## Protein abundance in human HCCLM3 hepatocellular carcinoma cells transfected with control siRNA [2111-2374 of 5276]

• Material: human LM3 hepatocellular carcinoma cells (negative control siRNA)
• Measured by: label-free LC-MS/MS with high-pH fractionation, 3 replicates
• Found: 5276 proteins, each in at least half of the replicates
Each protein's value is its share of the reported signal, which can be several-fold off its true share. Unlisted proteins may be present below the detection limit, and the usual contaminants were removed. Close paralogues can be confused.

2111. FKBP9 Peptidyl-prolyl cis-trans isomerase FKBP9: 46 ppm
2112. BYSL Bystin: 46 ppm
2113. MAP1S Microtubule-associated protein 1S: 46 ppm
2114. URB1 Nucleolar pre-ribosomal-associated protein 1: 46 ppm
2115. ACOT13 Acyl-coenzyme A thioesterase 13: 46 ppm
2116. TBCC Tubulin-specific chaperone C: 46 ppm
2117. IPO8 Importin-8: 46 ppm
2118. PDE3A cGMP-inhibited 3',5'-cyclic phosphodiesterase 3A: 46 ppm
2119. FAF1 FAS-associated factor 1: 46 ppm
2120. GNE Bifunctional UDP-N-acetylglucosamine 2-epimerase/N-acetylmannosamine kinase: 46 ppm
2121. RBM28 RNA-binding protein 28: 46 ppm
2122. BOD1L1 Biorientation of chromosomes in cell division protein 1-like 1: 45 ppm
2123. CPT2 Carnitine O-palmitoyltransferase 2, mitochondrial: 45 ppm
2124. SRP19 Signal recognition particle 19 kDa protein: 45 ppm
2125. TMEM33 Transmembrane protein 33: 45 ppm
2126. KIF23 Kinesin-like protein KIF23: 45 ppm
2127. SLC25A10 Mitochondrial dicarboxylate carrier: 45 ppm
2128. CDC42BPB Serine/threonine-protein kinase MRCK beta: 45 ppm
2129. GABPB1 GA-binding protein subunit beta-1: 45 ppm
2130. FAM98A Protein FAM98A: 45 ppm
2131. PCM1 Pericentriolar material 1 protein: 45 ppm
2132. MRPL11 Large ribosomal subunit protein uL11m: 45 ppm
2133. NIT1 Deaminated glutathione amidase: 45 ppm
2134. ZC3H14 Zinc finger CCCH domain-containing protein 14: 45 ppm
2135. WDR70 WD repeat-containing protein 70: 45 ppm
2136. MRPL1 Large ribosomal subunit protein uL1m: 45 ppm
2137. EEFSEC Selenocysteine-specific elongation factor: 45 ppm
2138. PUS1 Pseudouridylate synthase 1 homolog: 45 ppm
2139. RAP2C Ras-related protein Rap-2c: 45 ppm
2140. MAP1LC3B/MAP1LC3B2 Microtubule-associated protein 1 light chain 3 beta: 45 ppm, found in 2 of 3
2141. IST1 IST1 homolog: 45 ppm
2142. DBR1 Lariat debranching enzyme: 45 ppm
2143. RIMOC1 RAB7A-interacting MON1-CCZ1 complex subunit 1: 45 ppm
2144. POLR1A DNA-directed RNA polymerase I subunit RPA1: 44 ppm
2145. COMMD9 COMM domain-containing protein 9: 44 ppm
2146. MIA3 Transport and Golgi organization protein 1 homolog: 44 ppm
2147. MDN1 Midasin: 44 ppm
2148. CD46 Membrane cofactor protein: 44 ppm
2149. SHCBP1 SHC SH2 domain-binding protein 1: 44 ppm
2150. SLC35B2 Adenosine 3'-phospho 5'-phosphosulfate transporter 1: 44 ppm
2151. RBBP6 E3 ubiquitin-protein ligase RBBP6: 44 ppm
2152. CAVIN1 Caveolae-associated protein 1: 44 ppm
2153. FN3KRP Ketosamine-3-kinase: 44 ppm
2154. SCAMP1 Secretory carrier-associated membrane protein 1: 44 ppm
2155. FTL Ferritin light chain: 44 ppm
2156. SRA1 Steroid receptor RNA activator 1: 44 ppm
2157. FMR1 Fragile X messenger ribonucleoprotein 1: 44 ppm
2158. IREB2 Iron-responsive element-binding protein 2: 44 ppm
2159. PTCD3 Small ribosomal subunit protein mS39: 44 ppm
2160. CHAMP1 Chromosome alignment-maintaining phosphoprotein 1: 44 ppm
2161. NDC1 Nucleoporin NDC1: 44 ppm
2162. GCDH Glutaryl-CoA dehydrogenase, mitochondrial: 44 ppm
2163. QSOX2 Sulfhydryl oxidase 2: 44 ppm
2164. MRPL9 Large ribosomal subunit protein bL9m: 44 ppm
2165. KRR1 KRR1 small subunit processome component homolog: 44 ppm
2166. CLPB Mitochondrial disaggregase: 44 ppm
2167. PPFIBP1 Liprin-beta-1: 44 ppm
2168. OPA1 Dynamin-like GTPase OPA1, mitochondrial: 43 ppm
2169. CARM1 Histone-arginine methyltransferase CARM1: 43 ppm
2170. TBK1 Serine/threonine-protein kinase TBK1: 43 ppm
2171. TXLNG Gamma-taxilin: 43 ppm
2172. DRAP1 Dr1-associated corepressor: 43 ppm
2173. DHX57 Putative ATP-dependent RNA helicase DHX57: 43 ppm
2174. WDR18 WD repeat-containing protein 18: 43 ppm
2175. H1-1 Histone H1.1: 43 ppm
2176. TRIO Triple functional domain protein: 43 ppm
2177. MVK Mevalonate kinase: 43 ppm
2178. MTHFD2 Bifunctional methylenetetrahydrofolate dehydrogenase/cyclohydrolase, mitochondrial: 43 ppm
2179. DTX3L E3 ubiquitin-protein ligase DTX3L: 43 ppm
2180. CDC123 Translation initiation factor eIF2 assembly protein: 43 ppm
2181. TRIM3 Tripartite motif-containing protein 3: 43 ppm
2182. GALNT1 Polypeptide N-acetylgalactosaminyltransferase 1: 43 ppm
2183. NUDCD1 NudC domain-containing protein 1: 43 ppm
2184. TXNDC12 Thioredoxin domain-containing protein 12: 43 ppm
2185. ATP13A1 Endoplasmic reticulum transmembrane helix translocase: 43 ppm
2186. EFL1 Elongation factor-like GTPase 1: 43 ppm
2187. UBE2V1 Ubiquitin-conjugating enzyme E2 variant 1: 43 ppm
2188. PFN2 Profilin-2: 43 ppm
2189. VCPIP1 Deubiquitinating protein VCPIP1: 43 ppm
2190. WDR36 WD repeat-containing protein 36: 43 ppm
2191. DPF2 Zinc finger protein ubi-d4: 42 ppm
2192. RDH11 Retinol dehydrogenase 11: 42 ppm
2193. WDR46 WD repeat-containing protein 46: 42 ppm
2194. DDX20 Probable ATP-dependent RNA helicase DDX20: 42 ppm
2195. PPAT Amidophosphoribosyltransferase: 42 ppm
2196. FLYWCH2 FLYWCH family member 2: 42 ppm
2197. PPIL3 Peptidyl-prolyl cis-trans isomerase-like 3: 42 ppm
2198. SMARCB1 SWI/SNF-related matrix-associated actin-dependent regulator of chromatin subfamily B member 1: 42 ppm
2199. MFSD12 Major facilitator superfamily domain-containing protein 12: 42 ppm, found in 2 of 3
2200. PAXX Protein PAXX: 42 ppm
2201. ANKRD52 Serine/threonine-protein phosphatase 6 regulatory ankyrin repeat subunit C: 42 ppm
2202. FKBP2 Peptidyl-prolyl cis-trans isomerase FKBP2: 42 ppm
2203. ABCB6 ATP-binding cassette sub-family B member 6: 42 ppm
2204. SSNA1 Microtubule nucleation factor SSNA1: 42 ppm
2205. CBFB Core-binding factor subunit beta: 42 ppm
2206. GTF3C1 General transcription factor 3C polypeptide 1: 42 ppm
2207. PRRC1 Protein PRRC1: 42 ppm
2208. GPX1 Glutathione peroxidase 1: 42 ppm
2209. TBCB Tubulin-folding cofactor B: 42 ppm
2210. ETFDH Electron transfer flavoprotein-ubiquinone oxidoreductase, mitochondrial: 42 ppm
2211. SNX12 Sorting nexin-12: 42 ppm
2212. ASCC3 Activating signal cointegrator 1 complex subunit 3: 42 ppm
2213. THUMPD1 THUMP domain-containing protein 1: 42 ppm
2214. ELP3 Elongator complex protein 3: 42 ppm
2215. NDUFB8 NADH dehydrogenase [ubiquinone] 1 beta subcomplex subunit 8, mitochondrial: 42 ppm
2216. GPATCH8 G patch domain-containing protein 8: 42 ppm
2217. AUP1 Lipid droplet-regulating VLDL assembly factor AUP1: 42 ppm
2218. MRPL28 Large ribosomal subunit protein bL28m: 42 ppm
2219. TMA7 Translation machinery-associated protein 7: 42 ppm
2220. UBA5 Ubiquitin-like modifier-activating enzyme 5: 42 ppm
2221. ZYG11B Protein zyg-11 homolog B: 42 ppm
2222. STIM1 Stromal interaction molecule 1: 42 ppm
2223. GTF2E1 General transcription factor IIE subunit 1: 42 ppm
2224. NRBP1 Nuclear receptor-binding protein: 42 ppm
2225. ZNF207 BUB3-interacting and GLEBS motif-containing protein ZNF207: 41 ppm
2226. PELO Protein pelota homolog: 41 ppm
2227. SNAP23 Synaptosomal-associated protein 23: 41 ppm
2228. NUP54 Nucleoporin p54: 41 ppm
2229. NDRG3 Protein NDRG3: 41 ppm
2230. IFIT5 Interferon-induced protein with tetratricopeptide repeats 5: 41 ppm
2231. PDE12 2',5'-phosphodiesterase 12: 41 ppm
2232. CLNS1A Methylosome subunit pICln: 41 ppm
2233. TBL2 Transducin beta-like protein 2: 41 ppm
2234. MEPCE 7SK snRNA methylphosphate capping enzyme: 41 ppm
2235. PPIL1 Peptidyl-prolyl cis-trans isomerase-like 1: 41 ppm
2236. PRP4K Serine/threonine-protein kinase PRP4 homolog: 41 ppm
2237. IRF2BP1 Interferon regulatory factor 2-binding protein 1: 41 ppm
2238. ABCB7 Iron-sulfur clusters transporter ABCB7, mitochondrial: 41 ppm
2239. CHCHD3 MICOS complex subunit MIC19: 41 ppm
2240. ZCCHC8 Zinc finger CCHC domain-containing protein 8: 41 ppm
2241. WDR82 WD repeat-containing protein 82: 41 ppm
2242. ADI1 Acireductone dioxygenase: 41 ppm
2243. TMEM214 Transmembrane protein 214: 41 ppm
2244. NPTN Neuroplastin: 41 ppm
2245. GUK1 Guanylate kinase: 41 ppm
2246. LRRC40 Leucine-rich repeat-containing protein 40: 41 ppm
2247. STRN Striatin: 40 ppm
2248. CNOT10 CCR4-NOT transcription complex subunit 10: 40 ppm
2249. DHX38 Pre-mRNA-splicing factor ATP-dependent RNA helicase PRP16: 40 ppm
2250. CENPV Centromere protein V: 40 ppm
2251. LRRFIP2 Leucine-rich repeat flightless-interacting protein 2: 40 ppm
2252. OPLAH 5-oxoprolinase: 40 ppm
2253. SPECC1 Cytospin-B: 40 ppm
2254. SPOUT1 28S rRNA (uridine-N(3))-methyltransferase: 40 ppm
2255. TRIM21 E3 ubiquitin-protein ligase TRIM21: 40 ppm
2256. LEMD3 Inner nuclear membrane protein Man1: 40 ppm
2257. TMCO1 Calcium load-activated calcium channel: 40 ppm
2258. ANKZF1 tRNA endonuclease ANKZF1: 40 ppm
2259. ISOC1 Isochorismatase domain-containing protein 1: 40 ppm
2260. IMPA2 Inositol monophosphatase 2: 40 ppm
2261. DERA Deoxyribose-phosphate aldolase: 40 ppm
2262. NSUN5 28S rRNA (cytosine-C(5))-methyltransferase: 40 ppm
2263. NHSL3 NHS-like protein 3: 40 ppm
2264. YTHDC1 YTH domain-containing protein 1: 40 ppm
2265. TIMM9 Mitochondrial import inner membrane translocase subunit Tim9: 40 ppm
2266. IMPDH1 Inosine-5'-monophosphate dehydrogenase 1: 40 ppm
2267. M6PR Cation-dependent mannose-6-phosphate receptor: 40 ppm
2268. ICAM1 Intercellular adhesion molecule 1: 40 ppm
2269. NGDN Neuroguidin: 40 ppm
2270. PPAN Suppressor of SWI4 1 homolog: 39 ppm
2271. LZIC Protein LZIC: 39 ppm
2272. BAIAP2L1 BAR/IMD domain-containing adapter protein 2-like 1: 39 ppm
2273. MRPL38 Large ribosomal subunit protein mL38: 39 ppm
2274. PAK1IP1 p21-activated protein kinase-interacting protein 1: 39 ppm
2275. POLDIP2 Polymerase delta-interacting protein 2: 39 ppm
2276. CCDC51 Mitochondrial potassium channel: 39 ppm
2277. BCAR3 Breast cancer anti-estrogen resistance protein 3: 39 ppm
2278. QTRT1 Queuine tRNA-ribosyltransferase catalytic subunit 1: 39 ppm
2279. C11orf54 Ester hydrolase C11orf54: 39 ppm
2280. EIF2B3 Translation initiation factor eIF2B subunit gamma: 39 ppm
2281. METTL13 eEF1A lysine and N-terminal methyltransferase: 39 ppm
2282. SUGP2 SURP and G-patch domain-containing protein 2: 39 ppm
2283. ANAPC7 Anaphase-promoting complex subunit 7: 39 ppm
2284. KIF4A Chromosome-associated kinesin KIF4A: 39 ppm
2285. DST Dystonin: 39 ppm
2286. QNG1 Queuosine 5'-phosphate N-glycosylase/hydrolase: 39 ppm
2287. SPEN Msx2-interacting protein: 39 ppm
2288. UTP15 U3 small nucleolar RNA-associated protein 15 homolog: 39 ppm
2289. EIF4E Eukaryotic translation initiation factor 4E: 39 ppm
2290. OPTN Optineurin: 39 ppm
2291. NOP16 Nucleolar protein 16: 39 ppm
2292. UCK2 Uridine-cytidine kinase 2: 39 ppm
2293. CLPTM1 Putative lipid scramblase CLPTM1: 39 ppm
2294. SLC25A4 ADP/ATP translocase 1: 39 ppm
2295. CREBBP CREB-binding protein: 39 ppm
2296. SSBP1 Single-stranded DNA-binding protein, mitochondrial: 39 ppm
2297. HSP90AA4P Putative heat shock protein HSP 90-alpha A4: 39 ppm
2298. IK Protein Red: 39 ppm
2299. RPL7L1 Ribosomal protein uL30-like: 38 ppm
2300. GNL2 Nucleolar GTP-binding protein 2: 38 ppm
2301. ARMC6 Armadillo repeat-containing protein 6: 38 ppm
2302. PURA Transcriptional activator protein Pur-alpha: 38 ppm
2303. PIN4 Peptidyl-prolyl cis-trans isomerase NIMA-interacting 4: 38 ppm
2304. SGTA Small glutamine-rich tetratricopeptide repeat-containing protein alpha: 38 ppm
2305. UBR7 Putative E3 ubiquitin-protein ligase UBR7: 38 ppm
2306. COX6A1 Cytochrome c oxidase subunit 6A1, mitochondrial: 38 ppm
2307. TMED5 Transmembrane emp24 domain-containing protein 5: 38 ppm
2308. SQOR Sulfide:quinone oxidoreductase, mitochondrial: 38 ppm
2309. NOC2L Nucleolar complex protein 2 homolog: 38 ppm
2310. NDUFB10 NADH dehydrogenase [ubiquinone] 1 beta subcomplex subunit 10: 38 ppm
2311. HDHD5 Haloacid dehalogenase-like hydrolase domain-containing 5: 38 ppm
2312. RAB32 Ras-related protein Rab-32: 38 ppm
2313. RCOR1 REST corepressor 1: 38 ppm
2314. RAB5B Ras-related protein Rab-5B: 38 ppm
2315. ANKFY1 Rabankyrin-5: 38 ppm
2316. WDR6 tRNA (34-2'-O)-methyltransferase regulator WDR6: 38 ppm
2317. CSRP2 Cysteine and glycine-rich protein 2: 38 ppm
2318. ARMT1 Damage-control phosphatase ARMT1: 38 ppm
2319. PYGB Glycogen phosphorylase, brain form: 38 ppm
2320. ARHGEF10 Rho guanine nucleotide exchange factor 10: 38 ppm
2321. GGCT Gamma-glutamylcyclotransferase: 38 ppm
2322. METAP1 Methionine aminopeptidase 1: 38 ppm
2323. GALM Galactose mutarotase: 38 ppm
2324. TBC1D15 TBC1 domain family member 15: 38 ppm
2325. TRIP10 Cdc42-interacting protein 4: 37 ppm
2326. TFAM Transcription factor A, mitochondrial: 37 ppm
2327. RBX1 E3 ubiquitin-protein ligase RBX1: 37 ppm
2328. EED Polycomb protein EED: 37 ppm
2329. LSS Lanosterol synthase: 37 ppm
2330. ENOPH1 Enolase-phosphatase E1: 37 ppm
2331. TOE1 Target of EGR1 protein 1: 37 ppm
2332. GTF3C2 General transcription factor 3C polypeptide 2: 37 ppm
2333. ELP2 Elongator complex protein 2: 37 ppm
2334. ORC4 Origin recognition complex subunit 4: 37 ppm
2335. RAB11FIP5 Rab11 family-interacting protein 5: 37 ppm
2336. RNF149 E3 ubiquitin-protein ligase RNF149: 37 ppm
2337. SNTB2 Beta-2-syntrophin: 37 ppm
2338. RAB31 Ras-related protein Rab-31: 37 ppm
2339. PAWR PRKC apoptosis WT1 regulator protein: 37 ppm
2340. MED1 Mediator of RNA polymerase II transcription subunit 1: 37 ppm
2341. DOCK5 Dedicator of cytokinesis protein 5: 37 ppm
2342. NMI N-myc-interactor: 37 ppm
2343. PGRMC2 Membrane-associated progesterone receptor component 2: 37 ppm
2344. QDPR Dihydropteridine reductase: 37 ppm
2345. FNBP4 Formin-binding protein 4: 36 ppm
2346. DPH5 Diphthine methyl ester synthase: 36 ppm
2347. FTO Alpha-ketoglutarate-dependent dioxygenase FTO: 36 ppm
2348. NELFB Negative elongation factor B: 36 ppm
2349. YTHDF2 YTH domain-containing family protein 2: 36 ppm
2350. TIMM23/TIMM23B Mitochondrial import inner membrane translocase subunit Tim23: 36 ppm
2351. PSCA Prostate stem cell antigen: 36 ppm, found in 2 of 3
2352. PPP2R5D Serine/threonine-protein phosphatase 2A 56 kDa regulatory subunit delta isoform: 36 ppm
2353. AP2S1 AP-2 complex subunit sigma: 36 ppm
2354. PNPO Pyridoxine-5'-phosphate oxidase: 36 ppm
2355. MPI Mannose-6-phosphate isomerase: 36 ppm
2356. ATP6V1C1 V-type proton ATPase subunit C 1: 36 ppm
2357. EXOSC5 Exosome complex component RRP46: 36 ppm, found in 2 of 3
2358. MRPL39 Large ribosomal subunit protein mL39: 36 ppm
2359. DDI2 Protein DDI1 homolog 2: 36 ppm
2360. WNK1 Serine/threonine-protein kinase WNK1: 36 ppm
2361. PDCL3 Phosducin-like protein 3: 36 ppm
2362. CD2AP CD2-associated protein: 36 ppm
2363. EXOSC7 Exosome complex component RRP42: 36 ppm
2364. KGD4 Alpha-ketoglutarate dehydrogenase component 4: 36 ppm
2365. GOLPH3L Golgi phosphoprotein 3-like: 36 ppm
2366. NVL Nuclear valosin-containing protein-like: 36 ppm
2367. UBE2G1 Ubiquitin-conjugating enzyme E2 G1: 36 ppm
2368. GSK3B Glycogen synthase kinase-3 beta: 36 ppm
2369. LSM8 U6 snRNA-associated Sm-like protein LSm8: 36 ppm
2370. WDR4 tRNA (guanine-N(7)-)-methyltransferase non-catalytic subunit WDR4: 36 ppm
2371. MRPL46 Large ribosomal subunit protein mL46: 36 ppm
2372. OAS1 2'-5'-oligoadenylate synthase 1: 36 ppm
2373. NDUFS4 NADH dehydrogenase [ubiquinone] iron-sulfur protein 4, mitochondrial: 36 ppm
2374. GATD1 Glutamine amidotransferase-like class 1 domain-containing protein 1: 36 ppm